== DCAF8 (DDB1 and CUL4 associated factor 8) in Chlorocebus sabaeus ==

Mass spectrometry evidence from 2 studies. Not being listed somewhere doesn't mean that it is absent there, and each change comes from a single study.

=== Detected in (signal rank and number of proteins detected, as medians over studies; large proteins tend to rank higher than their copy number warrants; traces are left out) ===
- Vero E6 cells  no. 1900 of 4000 (1 study)
- Vero E6 cells (Chlorocebus sabaeus with Severe acute respiratory syndrome coronavirus 2)  no. 2600 of 4300 (1 study)
- COS-7 cells  no. 4000 of 7900 (1 study)